Title: Schizosaccharomyces pombe SPAPB24D3.06c (UPF0613 protein PB24D3.06c)

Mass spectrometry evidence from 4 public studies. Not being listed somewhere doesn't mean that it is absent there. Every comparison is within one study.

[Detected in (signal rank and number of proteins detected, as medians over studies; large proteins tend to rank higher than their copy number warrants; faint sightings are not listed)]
- cultured cells | rank 1700 of 3000 (2 studies, 1600 to 1800)

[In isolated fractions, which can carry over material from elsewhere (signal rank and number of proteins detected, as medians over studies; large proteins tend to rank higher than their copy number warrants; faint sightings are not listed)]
- cultured cells, culture medium | rank 380 of 2800 (1 study)

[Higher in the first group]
- Schizosaccharomyces pombe whole-cell lysates | phosphate-free medium for 24 h vs before starvation | 1.4×

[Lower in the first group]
- culture medium of Schizosaccharomyces pombe cells grown in defined synthetic medium for 12 h | phosphate starvation for 12 h vs phosphate-replete medium | 1.9× (n=3)